## uvrA UvrABC system protein A in Pseudomonas aeruginosa

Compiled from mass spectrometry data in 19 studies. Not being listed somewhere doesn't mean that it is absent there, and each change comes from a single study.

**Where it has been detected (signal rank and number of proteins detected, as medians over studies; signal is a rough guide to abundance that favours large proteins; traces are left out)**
• cultured cells (Pseudomonas aeruginosa with Pseudomonas phage phiKZ): rank 560 of 3000 (2 studies, 500 to 630)
• cultured cells: rank 570 of 2700 (16 studies, middle half 460 to 970)
• cultured cells (Pseudomonas aeruginosa with Pseudomonas phage WCHPA-P1): rank 880 of 3400 (1 study)
• intracellular in epithelial cells (Pseudomonas aeruginosa with Homo sapiens): rank 1300 of 4200 (1 study)
• pellicle biofilm: rank 1100 of 1800 (1 study)

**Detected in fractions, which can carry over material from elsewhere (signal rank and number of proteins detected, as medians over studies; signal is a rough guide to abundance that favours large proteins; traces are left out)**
• cultured cells, extracellular vesicles: rank 340 of 1800 (1 study)